== actin, Actin in Daphnia magna [Q9NA03] ==

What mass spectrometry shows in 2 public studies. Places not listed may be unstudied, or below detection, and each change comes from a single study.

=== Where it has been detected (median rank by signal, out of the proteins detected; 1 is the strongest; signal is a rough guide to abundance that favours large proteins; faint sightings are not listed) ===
* whole organism [no. 3 of 2300 (1 study)]
* gut [no. 360 of 5000 (1 study)]
* whole body [no. 460 of 4400 (1 study)]